Title: V5GZ45, Putative heparan sulfate proteoglycan 2, Ixodes ricinus

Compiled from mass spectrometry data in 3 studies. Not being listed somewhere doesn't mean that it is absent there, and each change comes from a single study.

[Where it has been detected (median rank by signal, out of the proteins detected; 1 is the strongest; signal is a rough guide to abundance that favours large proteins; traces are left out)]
midgut | #170 of 800 (3 studies, 12 to 460)

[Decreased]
4 days after detachment vs unfed, in midgut of adult female Ixodes ricinus ticks: 16-fold (n=3)
6 days after detachment vs unfed, in midgut of adult female Ixodes ricinus ticks: 11-fold (n=3)
11 days after detachment vs unfed, in midgut of adult female Ixodes ricinus ticks: 4.6-fold (n=3)